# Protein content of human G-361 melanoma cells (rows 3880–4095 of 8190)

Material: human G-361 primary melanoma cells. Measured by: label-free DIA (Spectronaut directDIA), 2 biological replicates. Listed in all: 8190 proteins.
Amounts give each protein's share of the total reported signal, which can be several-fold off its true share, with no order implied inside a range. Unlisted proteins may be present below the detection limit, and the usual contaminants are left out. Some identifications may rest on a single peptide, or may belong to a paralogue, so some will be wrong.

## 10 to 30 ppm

| Symbol | Accession |
| --- | --- |
| ABT1 | Q9ULW3 |
| ACP5 | P13686 |
| ACSF3 | Q4G176 |
| ADGRG1 | Q9Y653 |
| AIDA | Q96BJ3 |
| AKT3 | Q9Y243 |
| ANKMY2 | Q8IV38 |
| ANKZF1 | Q9H8Y5 |
| ANO10 | Q9NW15 |
| ARL2BP | Q9Y2Y0 |
| ARMC8 | Q8IUR7 |
| ASAP2 | O43150 |
| ASCC1 | Q8N9N2 |
| ATF1 | P18846 |
| ATP7A | Q04656 |
| ATPAF2 | Q8N5M1 |
| AVL9 | Q8NBF6 |
| B4GAT1 | O43505 |
| BCL2L1 | Q07817 |
| BLOC1S2 | Q6QNY1 |
| BNIP1 | Q12981 |
| BOD1 | Q96IK1 |
| BPHL | Q86WA6 |
| BRD2 | P25440 |
| BROX | Q5VW32 |
| BUB1 | O43683 |
| C1orf122 | Q6ZSJ8 |
| C5orf22 | Q49AR2 |
| CAMK2D | Q13557 |
| CARMIL2 | Q6F5E8 |
| CCDC25 | Q86WR0 |
| CCDC93 | Q567U6 |
| CDK6 | Q00534 |
| CEP41 | Q9BYV8 |
| CHCHD6 | Q9BRQ6 |
| CKS2 | P33552 |
| CMTM6 | Q9NX76 |
| CNOT9 | Q92600 |
| COMMD4 | Q9H0A8 |
| COMMD8 | Q9NX08 |
| COPS7A | Q9UBW8 |
| CPT1A | P50416 |
| CREB1 | P16220 |
| CRLF3 | Q8IUI8 |
| CTHRC1 | Q96CG8 |
| CTSA | P10619 |
| CTSC | P53634 |
| DBNDD1 | Q9H9R9 |
| DCUN1D5 | Q9BTE7 |
| DDX28 | Q9NUL7 |
| DDX51 | Q8N8A6 |
| DENND10 | Q8TCE6 |
| DHX37 | Q8IY37 |
| DIDO1 | Q9BTC0 |
| DIP2A | Q14689 |
| DNAJC2 | Q99543 |
| DNPH1 | O43598 |
| DOCK10 | Q96BY6 |
| EHBP1 | Q8NDI1 |
| EHD2 | Q9NZN4 |
| EIF1AD | Q8N9N8 |
| ELMO2 | Q96JJ3 |
| EPB41 | P11171 |
| ERCC1 | P07992 |
| ERCC3 | P19447 |
| ERI3 | O43414 |
| FITM2 | Q8N6M3 |
| FMC1 | Q96HJ9 |
| FN3KRP | Q9HA64 |
| GATB | O75879 |
| GLE1 | Q53GS7 |
| GLYR1 | Q49A26 |
| GMPR2 | Q9P2T1 |
| GOSR1 | O95249 |
| GRB10 | Q13322 |
| GSKIP | Q9P0R6 |
| GUF1 | Q8N442 |
| GUSB | P08236 |
| H6PD | O95479 |
| HEATR3 | Q7Z4Q2 |
| HLTF | Q14527 |
| HPS6 | Q86YV9 |
| HSPA12A | O43301 |
| HSPA13 | P48723 |
| INTS1 | Q8N201 |
| INTS4 | Q96HW7 |
| IPO11 | Q9UI26 |
| IRF2BP2 | Q7Z5L9 |
| ITM2B | Q9Y287 |
| KDM6A | O15550 |
| KGD4 | P82909 |
| KIFBP | Q96EK5 |
| KNOP1 | Q1ED39 |
| KRAS | P01116 |
| LAMB1 | P07942 |
| LARP4B | Q92615 |
| LCP1 | P13796 |
| LGMN | Q99538 |
| LRRC8A | Q8IWT6 |
| LRRC8C | Q8TDW0 |
| LSM1 | O15116 |
| LTN1 | O94822 |
| MAGED4 | Q96JG8 |
| MBOAT7 | Q96N66 |
| MBP | P02686 |
| MEAK7 | Q6P9B6 |
| MECP2 | P51608 |
| MED1 | Q15648 |
| METTL1 | Q9UBP6 |
| MFAP1 | P55081 |
| MPHOSPH6 | Q99547 |
| MPP1 | Q00013 |
| MPV17L2 | Q567V2 |
| MRPL33 | O75394 |
| MRPL48 | Q96GC5 |
| MRPL52 | Q86TS9 |
| MRPL57 | Q9BQC6 |
| MRPS17 | Q9Y2R5 |
| MRS2 | Q9HD23 |
| MTERF3 | Q96E29 |
| MTFR1L | Q9H019 |
| MVK | Q03426 |
| MYOM1 | P52179 |
| NCOA1 | Q15788 |
| NEPRO | Q6NW34 |
| NGLY1 | Q96IV0 |
| NOA1 | Q8NC60 |
| NT5E | P21589 |
| NUBPL | Q8TB37 |
| OAS3 | Q9Y6K5 |
| OSBPL3 | Q9H4L5 |
| PAM | P19021 |
| PAM16 | Q9Y3D7 |
| PAXBP1 | Q9Y5B6 |
| PDE4DIP | Q5VU43 |
| PHRF1 | Q9P1Y6 |
| PI4KB | Q9UBF8 |
| PIP4K2A | P48426 |
| PITHD1 | Q9GZP4 |
| POLR2D | O15514 |
| POLR3A | O14802 |
| POLR3C | Q9BUI4 |
| POMP | Q9Y244 |
| PPP3R1 | P63098 |
| PPP6R1 | Q9UPN7 |
| PSME3IP1 | Q9GZU8 |
| PTGFRN | Q9P2B2 |
| PUDP | Q08623 |
| QRSL1 | Q9H0R6 |
| RAB4A | P20338 |
| RAP1A | P62834 |
| RAPGEF4 | Q8WZA2 |
| RBBP6 | Q7Z6E9 |
| RBM19 | Q9Y4C8 |
| RBM7 | Q9Y580 |
| RDH14 | Q9HBH5 |
| RHOB | P62745 |
| RMC1 | Q96DM3 |
| RPAP1 | Q9BWH6 |
| RPIA | P49247 |
| RPUSD2 | Q8IZ73 |
| RTN4IP1 | Q8WWV3 |
| SCAF4 | O95104 |
| SCFD2 | Q8WU76 |
| SDHAF3 | Q9NRP4 |
| SDHC | Q99643 |
| SGPL1 | O95470 |
| SHKBP1 | Q8TBC3 |
| SIRT3 | Q9NTG7 |
| SLC12A7 | Q9Y666 |
| SLC39A7 | Q92504 |
| SLIT1 | O75093 |
| SMAD2 | Q15796 |
| SMG8 | Q8ND04 |
| SMYD5 | Q6GMV2 |
| SNF8 | Q96H20 |
| SNRNP27 | Q8WVK2 |
| SRC | P12931 |
| SRPK1 | Q96SB4 |
| STRN4 | Q9NRL3 |
| SVIP | Q8NHG7 |
| SYVN1 | Q86TM6 |
| TAP1 | Q03518 |
| TAP2 | Q03519 |
| TATDN1 | Q6P1N9 |
| TBCE | Q15813 |
| TCEAL3 | Q969E4 |
| TFAP2A | P05549 |
| TIMM22 | Q9Y584 |
| TJAP1 | Q5JTD0 |
| TM7SF3 | Q9NS93 |
| TMED8 | Q6PL24 |
| TMEM192 | Q8IY95 |
| TMEM70 | Q9BUB7 |
| TMX2 | Q9Y320 |
| TP53RK | Q96S44 |
| TRABD | Q9H4I3 |
| TRAPPC8 | Q9Y2L5 |
| TRIO | O75962 |
| TRIP11 | Q15643 |
| TSC2 | P49815 |
| TSPAN31 | Q12999 |
| TSPYL1 | Q9H0U9 |
| TTC5 | Q8N0Z6 |
| UBE2E3 | Q969T4 |
| UFSP2 | Q9NUQ7 |
| USP22 | Q9UPT9 |
| UTP25 | Q68CQ4 |
| VAT1L | Q9HCJ6 |
| VSNL1 | P62760 |
| WDR4 | P57081 |
| XPO6 | Q96QU8 |
| ZC3H4 | Q9UPT8 |
| ZEB2 | O60315 |
| ZFAND3 | Q9H8U3 |
| ZFYVE19 | Q96K21 |